## 1-Phenylethylamine

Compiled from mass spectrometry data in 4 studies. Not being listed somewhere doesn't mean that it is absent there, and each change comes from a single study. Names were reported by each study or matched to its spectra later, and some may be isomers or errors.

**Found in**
  multiple myeloma cells (Homo sapiens) | 1 study
  glioblastoma cells (Homo sapiens) | 1 study
  tumor-associated myeloid cells (Mus musculus) | 1 study
  bone marrow-derived macrophages (Mus musculus) | 1 study